Title: ETFB (ETF domain-containing protein), Cavia porcellus

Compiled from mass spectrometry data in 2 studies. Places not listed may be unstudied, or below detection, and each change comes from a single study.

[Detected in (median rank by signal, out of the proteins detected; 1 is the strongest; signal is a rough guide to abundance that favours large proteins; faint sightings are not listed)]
sclera; no. 600 of 6100 (1 study)
choroid; no. 640 of 6700 (1 study)
retina; no. 860 of 6600 (1 study)
cochlea; no. 480 of 1300 (1 study)